**3-Hydroxybenzoic acid**

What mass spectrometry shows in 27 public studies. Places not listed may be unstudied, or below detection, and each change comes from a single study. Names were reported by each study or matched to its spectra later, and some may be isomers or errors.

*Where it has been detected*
  blood serum (Homo sapiens) [3 studies]
  urine (Homo sapiens) [2 studies]
  cultured cells (Acinetobacter johnsonii) [1 study]
  cultured cells (Acinetobacter radioresistens) [1 study]
  mother bulb (Corydalis yanhusuo) [1 study]
  son bulb (Corydalis yanhusuo) [1 study]
  brain (Danio rerio) [1 study]
  eye (Danio rerio) [1 study]
  fin (Danio rerio) [1 study]
  heart (Danio rerio) [1 study]
  intestine (Danio rerio) [1 study]
  liver (Danio rerio) [1 study]
  muscle (Danio rerio) [1 study]
  blood serum (Danio rerio) [1 study]
  biofilm (Escherichia coli) [1 study]
  xenograft tumor (Homo sapiens with Mus musculus) [1 study]
  blood (Homo sapiens) [1 study]
  blood plasma (Homo sapiens) [1 study]
  feces (Homo sapiens) [1 study]
  red blood cells (Homo sapiens) [1 study]
  red blood cells (Homo sapiens with Babesia divergens) [1 study]
  NIH-3T3 cells (Mus musculus) [1 study]
  cecal contents (Mus musculus) [1 study]
  kidney (Mus musculus) [1 study]
  retina (Mus musculus) [1 study]
  retinal pigment epithelium (Mus musculus) [1 study]
  blood plasma (Mus musculus) [1 study]
  extensor digitorum longus muscle (Mus musculus) [1 study]
  soleus muscle (Mus musculus) [1 study]
  blood serum (Mus musculus) [1 study]
  rumen fluid (Ovis aries) [1 study]
  gastrocnemius muscle (Rattus norvegicus) [1 study]
  lung (Rattus norvegicus) [1 study]
  liver (Rattus norvegicus) [1 study]
  urine (Rattus norvegicus) [1 study]
  heart (Rattus norvegicus) [1 study]
  adult female worms (Schistosoma mansoni) [1 study]
  feces (Sus scrofa) [1 study]
  feces (Sus scrofa with Escherichia coli) [1 study]
  feces (microbial community with Canis lupus familiaris) [1 study]

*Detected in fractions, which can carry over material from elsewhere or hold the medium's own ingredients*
  cultured cells, culture medium (Acinetobacter johnsonii) [1 study]
  cultured cells, culture medium (Acinetobacter radioresistens) [1 study]
  cultured cells, culture medium (Acutalibacter muris) [1 study]
  cultured cells, culture medium (Akkermansia muciniphila) [1 study]
  cultured cells, culture medium (Bacteroides caecimuris) [1 study]
  cultured cells, culture medium (Bifidobacterium animalis) [1 study]
  cultured cells, culture medium (Blautia coccoides) [1 study]
  cultured cells, culture medium (Clostridium innocuum) [1 study]
  cultured cells, culture medium (Enterocloster clostridioformis) [1 study]
  cultured cells, culture medium (Enterococcus faecalis) [1 study]
  cultured cells, culture medium (Flavonifractor plautii) [1 study]
  BeWo cells, culture medium (Homo sapiens) [1 study]
  cultured cells, culture medium (Limosilactobacillus reuteri) [1 study]
  cultured cells, culture medium (Muribaculum intestinale) [1 study]
  cultured cells, culture medium (Turicimonas muris) [1 study]

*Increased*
  high-fat diet (placebo water) vs chow diet [cecal contents of 129S1/SvImJ mice]: 4x (n=4)
  high-fat diet (placebo water) vs chow diet [cecal contents of C57BL/6J mice]: 4.4x (n=3)
  vancomycin vs placebo, both on high-fat diet [cecal contents of 129S6/SvEvTac mice]: 2.4x (n=4)
  Enterocloster clostridioformis culture vs uninoculated medium [culture supernatant of Enterocloster clostridioformis grown anaerobically in modified BHI broth vs uninoculated modified BHI broth processed like culture supernatants]: 1.6x (n=4)

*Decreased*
  sulfur amino acid restricted diet vs control diet, in wild type mice [serum of 14-week-old male mice]: 2.3x (n=6)
  metronidazole vs placebo, both on high-fat diet [cecal contents of 129S1/SvImJ mice]: 29x (n=4)
  vancomycin vs placebo, both on high-fat diet [cecal contents of 129S1/SvImJ mice]: 3.1x (n=4)
  metronidazole vs placebo, both on high-fat diet [cecal contents of 129S6/SvEvTac mice]: 4.1x (n=4)
  metronidazole vs placebo, both on high-fat diet [cecal contents of C57BL/6J mice]: 26x (n=4)
  vancomycin vs placebo, both on high-fat diet [cecal contents of C57BL/6J mice]: 2.5x (n=4)
  0.1% Kleenol 30 vs untreated [cell-free culture broth of Acinetobacter johnsonii 2P08AA grown in 0.2x M9 medium with 25 µM Fe and ethanol]: 2.3x (n=3)
  maturity period vs expansion period [mother bulbs of field-grown Corydalis yanhusuo]: 2.8x (n=3)
  Babesia divergens infection vs uninfected [human A+ erythrocyte cultures (pellets)]: 2.5x (n=3)
  maturity period vs expansion period [son bulbs of field-grown Corydalis yanhusuo]: 3.3x (n=3)